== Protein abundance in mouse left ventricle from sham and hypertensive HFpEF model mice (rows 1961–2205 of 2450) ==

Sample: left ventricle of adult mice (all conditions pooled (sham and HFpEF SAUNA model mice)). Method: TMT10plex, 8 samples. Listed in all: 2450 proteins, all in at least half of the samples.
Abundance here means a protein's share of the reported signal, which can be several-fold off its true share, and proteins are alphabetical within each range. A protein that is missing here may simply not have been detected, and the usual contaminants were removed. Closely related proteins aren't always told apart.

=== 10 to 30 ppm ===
* Abhd12, Lysophosphatidylserine lipase ABHD12
* Abhd5, 1-acylglycerol-3-phosphate O-acyltransferase ABHD5
* Ablim3, Actin-binding LIM protein 3
* Acot1, Acyl-coenzyme A thioesterase 1
* Acsl6, Long-chain-fatty-acid--CoA ligase 6
* Acsm5, Acyl-coenzyme A synthetase ACSM5, mitochondrial
* Acss2, Acetyl-coenzyme A synthetase, cytoplasmic
* Ado, 2-aminoethanethiol dioxygenase
* Adrm1, Proteasomal ubiquitin receptor ADRM1
* Ago1/Ago2/Ago4, Protein argonaute-1
* Ahcyl2/Ahcyl1, Putative adenosylhomocysteinase 3
* Aip, AH receptor-interacting protein
* Akap12, A-kinase anchor protein 12
* Aldh9a1, 4-trimethylaminobutyraldehyde dehydrogenase
* Alkbh3, Alpha-ketoglutarate-dependent dioxygenase alkB homolog 3
* Alpk3, Alpha-protein kinase 3
* Anks1a, Ankyrin repeat and SAM domain-containing protein 1A
* Apoc1, Apolipoprotein C-I
* Aqp1, Aquaporin-1
* Arfgef2, Brefeldin A-inhibited guanine nucleotide-exchange protein 2
* Arpc1b, Actin-related protein 2/3 complex subunit 1B
* Arrb1, Beta-arrestin-1
* As3mt, Arsenite methyltransferase
* Atp1b3, Sodium/potassium-transporting ATPase subunit beta-3
* Atp2b4, Plasma membrane calcium-transporting ATPase 4
* Atp6v1c1, V-type proton ATPase subunit C 1
* Azgp1, Zinc-alpha-2-glycoprotein
* Basp1, Brain acid soluble protein 1
* Bnip3, BCL2/adenovirus E1B 19 kDa protein-interacting protein 3
* Borcs6, BLOC-1-related complex subunit 6
* Cab39, Calcium-binding protein 39
* Calu, Calumenin
* Capg, Macrophage-capping protein
* Casp6, Caspase-6
* Ccar2, Cell cycle and apoptosis regulator protein 2
* Ccdc6, Coiled-coil domain-containing protein 6
* Cd200, OX-2 membrane glycoprotein
* Cd5l, CD5 antigen-like
* Cdc42bpb, Serine/threonine-protein kinase MRCK beta
* Celf2, CUGBP Elav-like family member 2
* Chchd7, Coiled-coil-helix-coiled-coil-helix domain-containing protein 7
* Chid1, Chitinase domain-containing protein 1
* Chmp5, Charged multivesicular body protein 5
* Ckap5, Cytoskeleton-associated protein 5
* Ckmt1, Creatine kinase U-type, mitochondrial
* Cmc1, COX assembly mitochondrial protein homolog
* Cnbp, CCHC-type zinc finger nucleic acid binding protein
* Cnn3, Calponin-3
* Cnpy2, Protein canopy homolog 2
* Coro1b, Coronin-1B
* Cox7a2l, Cytochrome c oxidase subunit 7A2-like, mitochondrial
* Csnk2a1, Casein kinase II subunit alpha
* Ctsb, Cathepsin B
* Cyb5b, Cytochrome b5 type B
* Dcun1d1/Dcun1d2, DCN1-like protein 1
* Denr, Density-regulated protein
* Dguok, Deoxyguanosine kinase, mitochondrial
* Dkc1, H/ACA ribonucleoprotein complex subunit DKC1
* Dmac2l, ATP synthase subunit s, mitochondrial
* Dnah17, Dynein axonemal heavy chain 17
* Dnajc8, DnaJ homolog subfamily C member 8
* Dnm1, Dynamin-1
* Dtd1, D-aminoacyl-tRNA deacylase 1
* Ears2, Nondiscriminating glutamyl-tRNA synthetase EARS2, mitochondrial
* Echdc2, Enoyl-CoA hydratase domain-containing protein 2, mitochondrial
* Edc4, Enhancer of mRNA-decapping protein 4
* Efemp1, EGF-containing fibulin-like extracellular matrix protein 1
* Egln1, Egl nine homolog 1
* Ehhadh, Peroxisomal bifunctional enzyme
* Eif2b2, Translation initiation factor eIF2B subunit beta
* Eif3d, Eukaryotic translation initiation factor 3 subunit D
* Eif3k, Eukaryotic translation initiation factor 3 subunit K
* Eif4a3, Eukaryotic initiation factor 4A-III
* Eif6, Eukaryotic translation initiation factor 6
* Elob, Elongin-B
* Emc1, ER membrane protein complex subunit 1
* Eng, Endoglin
* Enpp4, Bis(5'-adenosyl)-triphosphatase enpp4
* Erp44, Endoplasmic reticulum resident protein 44
* Esam, Endothelial cell-selective adhesion molecule
* F12, Coagulation factor XII
* Fadd, FAS-associated death domain protein
* Fau, Ubiquitin-like FUBI-ribosomal protein eS30 fusion protein
* Fbln2, Fibulin-2
* Fubp1, Far upstream element-binding protein 1
* Gaa, Lysosomal alpha-glucosidase
* Get3, ATPase GET3
* Gfer, FAD-linked sulfhydryl oxidase ALR
* Gmpr2, GMP reductase 2
* Gna13, Guanine nucleotide-binding protein subunit alpha-13
* Gnao1, Guanine nucleotide-binding protein G(o) subunit alpha
* Golga2, Golgin subfamily A member 2
* Grb14, Growth factor receptor-bound protein 14
* Gsta3/Gsta1, Glutathione S-transferase A3
* Guf1, Translation factor Guf1, mitochondrial
* Guk1, Guanylate kinase
* Hacd1, Very-long-chain (3R)-3-hydroxyacyl-CoA dehydratase 1
* Hars2, Histidine--tRNA ligase, mitochondrial
* Hax1, HCLS1-associated protein X-1
* Hdac1/Hdac2, Histone deacetylase 1
* Hgs, Hepatocyte growth factor-regulated tyrosine kinase substrate
* Hip1, Huntingtin-interacting protein 1
* Hopx, Homeodomain-only protein
* Hscb, Iron-sulfur cluster co-chaperone protein HscB
* Hsdl1, Inactive hydroxysteroid dehydrogenase-like protein 1
* Hspa2, Heat shock-related 70 kDa protein 2
* Huwe1, E3 ubiquitin-protein ligase HUWE1
* Icam2, Intercellular adhesion molecule 2
* Igfbp7, Insulin-like growth factor-binding protein 7
* Irgm1, Immunity-related GTPase family M protein 1
* Itga5, Integrin alpha-5
* Ivns1abp, Influenza virus NS1A-binding protein homolog
* Kcmf1, E3 ubiquitin-protein ligase KCMF1
* Kcnq1, Potassium voltage-gated channel subfamily KQT member 1
* L3hypdh, Trans-L-3-hydroxyproline dehydratase
* Lcp1, Plastin-2
* Luzp1, Leucine zipper protein 1
* Lyrm9, LYR motif-containing protein 9
* Man2b1, Lysosomal alpha-mannosidase
* Map1b, Microtubule-associated protein 1B
* Mark3, MAP/microtubule affinity-regulating kinase 3
* Mgst1, Microsomal glutathione S-transferase 1
* Mrc1, Macrophage mannose receptor 1
* Mrpl13, Large ribosomal subunit protein uL13m
* Mrpl19, Large ribosomal subunit protein bL19m
* Mrpl28, Large ribosomal subunit protein bL28m
* Mrpl34, Large ribosomal subunit protein bL34m
* Mrpl4, Large ribosomal subunit protein uL4m
* Mrpl53, Large ribosomal subunit protein mL53
* Mrps14, Small ribosomal subunit protein uS14m
* Mrps24, Small ribosomal subunit protein uS3m
* Mrps6, Small ribosomal subunit protein bS6m
* Mtch1, Mitochondrial carrier homolog 1
* Mthfs, 5-formyltetrahydrofolate cyclo-ligase
* Myadm, Myeloid-associated differentiation marker
* Naa11/Naa10, N-alpha-acetyltransferase 11
* Nckap1, Nck-associated protein 1
* Ndufab1, Acyl carrier protein, mitochondrial
* Ndufaf2, NADH dehydrogenase [ubiquinone] 1 alpha subcomplex assembly factor 2
* Ndufaf7, Protein arginine methyltransferase NDUFAF7, mitochondrial
* Nes, Nestin
* Nisch, Nischarin
* Nln, Neurolysin, mitochondrial
* Nnt, NAD(P) transhydrogenase, mitochondrial
* Npepl1, Probable aminopeptidase NPEPL1
* Nt5dc3, 5'-nucleotidase domain-containing protein 3
* Nudt12, NAD-capped RNA hydrolase NUDT12
* Nudt19, Acyl-coenzyme A diphosphatase NUDT19
* Nudt6, Nucleoside diphosphate-linked moiety X motif 6
* Nudt9, ADP-ribose pyrophosphatase, mitochondrial
* Obsl1, Obscurin-like protein 1
* Ogt, UDP-N-acetylglucosamine--peptide N-acetylglucosaminyltransferase 110 kDa subunit
* Oxsr1, Serine/threonine-protein kinase OSR1
* Parva, Alpha-parvin
* Pcm1, Pericentriolar material 1 protein
* Pcnp, PEST proteolytic signal-containing nuclear protein
* Pdcd6, Programmed cell death protein 6
* Pdlim4, PDZ and LIM domain protein 4
* Pdlim7, PDZ and LIM domain protein 7
* Pdxk, Pyridoxal kinase
* Pelo, Protein pelota homolog
* Pet100, Protein PET100 homolog, mitochondrial
* Plcg2, 1-phosphatidylinositol 4,5-bisphosphate phosphodiesterase gamma-2
* Ppcs, Phosphopantothenate--cysteine ligase
* Ppp1r11, E3 ubiquitin-protein ligase PPP1R11
* Ppp2r5c, Serine/threonine-protein phosphatase 2A 56 kDa regulatory subunit gamma isoform
* Pptc7, Protein phosphatase PTC7 homolog
* Prnp, Major prion protein
* Prrc2c, Protein PRRC2C
* Psmb10, Proteasome subunit beta type-10
* Psmg1, Proteasome assembly chaperone 1
* Pspc1, Paraspeckle component 1
* Ptpn21, Tyrosine-protein phosphatase non-receptor type 21
* Q6PIU9, Uncharacterized protein FLJ45252 homolog
* Qsox1, Sulfhydryl oxidase 1
* Rab35, Ras-related protein Rab-35
* Ranbp2, E3 SUMO-protein ligase RanBP2
* Rbm14, RNA-binding protein 14
* Rbm3, RNA-binding protein 3
* Rhoc, Rho-related GTP-binding protein RhoC
* Rhog, Rho-related GTP-binding protein RhoG
* Rnpep, Aminopeptidase B
* Rock1, Rho-associated protein kinase 1
* Rpl37a, Large ribosomal subunit protein eL43
* Rpl38, Large ribosomal subunit protein eL38
* Rps27/Rps27l, Small ribosomal subunit protein eS27
* Rps6ka3, Ribosomal protein S6 kinase alpha-3
* RtcA, RNA 3'-terminal phosphate cyclase
* Sae1, SUMO-activating enzyme subunit 1
* Scamp3, Secretory carrier-associated membrane protein 3
* Schip1/Iqcj-Schip1, Schwannomin-interacting protein 1
* Sco2, Protein SCO2 homolog, mitochondrial
* Scrib, Protein scribble homolog
* Sdhaf4, Succinate dehydrogenase assembly factor 4, mitochondrial
* Septin4, Septin-4
* Serf2, Small EDRK-rich factor 2
* Serpina1d, Alpha-1-antitrypsin 1-4
* Serpinb1c/Serpinb1a/Serpinb1b, Leukocyte elastase inhibitor C
* Serpinf2, Alpha-2-antiplasmin
* Setd3, Actin-histidine N-methyltransferase
* Sf3a1, Splicing factor 3A subunit 1
* Sh3bgrl, Adapter Sh3bgrl
* Smu1, WD40 repeat-containing protein SMU1
* Snap23, Synaptosomal-associated protein 23
* Snrnp70, U1 small nuclear ribonucleoprotein 70 kDa
* Snx27, Sorting nexin-27
* Spcs2, Signal peptidase complex subunit 2
* Spryd4, SPRY domain-containing protein 4
* Sri, Sorcin
* Srp54, Signal recognition particle subunit SRP54
* Srpra, Signal recognition particle receptor subunit alpha
* Srprb, Signal recognition particle receptor subunit beta
* Srsf6, Serine/arginine-rich splicing factor 6
* Ssb, Lupus La protein homolog
* Stx4, Syntaxin-4
* Styxl2, Serine/threonine/tyrosine-interacting-like protein 2
* Syn1, Synapsin-1
* Syne1, Nesprin-1
* Synj2bp, Synaptojanin-2-binding protein
* Tatdn1, Deoxyribonuclease TATDN1
* Tefm, Transcription elongation factor, mitochondrial
* Tgfb1i1, Transforming growth factor beta-1-induced transcript 1 protein
* Thbd, Thrombomodulin
* Thy1, Thy-1 membrane glycoprotein
* Tmco1, Calcium load-activated calcium channel
* Tmem186, Transmembrane protein 186
* Tmem41b, Transmembrane protein 41B
* Tnni3k, Serine/threonine-protein kinase TNNI3K
* Tpd52, Tumor protein D52
* Tppp, Tubulin polymerization-promoting protein
* Trak1, Trafficking kinesin-binding protein 1
* Trim63, E3 ubiquitin-protein ligase TRIM63
* Trmt112, Multifunctional methyltransferase subunit TRM112-like protein
* Ttc7b, Tetratricopeptide repeat protein 7B
* Uba2, SUMO-activating enzyme subunit 2
* Ubap2, Ubiquitin-associated protein 2
* Ube2o, (E3-independent) E2 ubiquitin-conjugating enzyme UBE2O
* Ube2z, Ubiquitin-conjugating enzyme E2 Z
* Uchl5, Ubiquitin carboxyl-terminal hydrolase isozyme L5
* Ufd1, Ubiquitin recognition factor in ER-associated degradation protein 1
* Usp47, Ubiquitin carboxyl-terminal hydrolase 47
* Vasp, Vasodilator-stimulated phosphoprotein
* Vcan, Versican core protein
* Vwa1, von Willebrand factor A domain-containing protein 1
* Ybx1, Y-box-binding protein 1